## PBX1 – PBX homeobox 1 in Sus scrofa [A0A4X1VJ51]

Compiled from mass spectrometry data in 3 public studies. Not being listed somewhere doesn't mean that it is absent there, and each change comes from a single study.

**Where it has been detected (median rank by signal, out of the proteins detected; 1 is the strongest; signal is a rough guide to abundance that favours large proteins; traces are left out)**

liver [rank 2000 of 5600 (1 study)]
pancreatic ductal organoids [rank 4100 of 8300 (1 study)]
pancreas [rank 3800 of 6900 (1 study)]